**Escherichia coli bluF – Blue light- and temperature-regulated antirepressor BluF [P75990]**

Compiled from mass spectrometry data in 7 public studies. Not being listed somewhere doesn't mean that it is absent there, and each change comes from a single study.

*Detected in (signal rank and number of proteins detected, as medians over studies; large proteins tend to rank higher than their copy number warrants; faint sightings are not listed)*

  biofilm  #450 of 2400 (1 study)
  cultured cells (Escherichia coli with Piromyces finnis)  #870 of 1600 (1 study)
  cultured cells  #1300 of 2200 (4 studies, 540 to 2000)

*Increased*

  Escherichia coli K-12 MG1655 cultures; 5x rnpA49 amplification vs rnpA49 parent, both at 30 C: 2-fold (n=2)

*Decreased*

  Escherichia coli BLR(DE3) cells grown in Luria Bertani broth; stationary phase (22 h) vs exponential phase (3 h): 11-fold (n=5)

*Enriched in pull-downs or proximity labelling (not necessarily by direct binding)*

  soluble lysate of Escherichia coli on Ni-NTA columns; Resc4 pull-down vs column without bait: 5.9-fold (n=2)